PE 14:0_22:4

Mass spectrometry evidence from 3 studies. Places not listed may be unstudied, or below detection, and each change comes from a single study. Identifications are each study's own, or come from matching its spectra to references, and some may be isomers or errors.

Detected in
• MCF-7 cells (Homo sapiens) [1 study]
• T-47D cells (Homo sapiens) [1 study]
• bone marrow-derived macrophages (Mus musculus) [1 study]
• white adipose tissue (Myotis lucifugus) [1 study]

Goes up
• TLR2 ligand (24 h) vs untreated, in bone marrow-derived macrophages differentiated in culture from C57BL/6J mice: 1.6-fold (n=4)
• TLR7 ligand (24 h) vs untreated, in bone marrow-derived macrophages differentiated in culture from C57BL/6J mice: 2-fold (n=4)
• TLR9 ligand (24 h) vs untreated, in bone marrow-derived macrophages differentiated in culture from C57BL/6J mice: 1.8-fold (n=4)
• TLR2 ligand (48 h) vs untreated, in bone marrow-derived macrophages differentiated in culture from C57BL/6J mice: 2.3-fold (n=4); this study has 3 more such comparisons
• giredestrant (1 nM, 7 days) vs DMSO, in human T-47D breast cancer cells: 1.8-fold (n=4)
• palbociclib (200 nM, 7 days) vs DMSO, in human T-47D breast cancer cells: 2.1-fold (n=4)
• giredestrant plus palbociclib (7 days) vs DMSO, in human T-47D breast cancer cells: 2.3-fold (n=4)

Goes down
• giredestrant plus palbociclib (7 days) vs DMSO, in human MCF-7 breast cancer cells: 2.2-fold (n=4)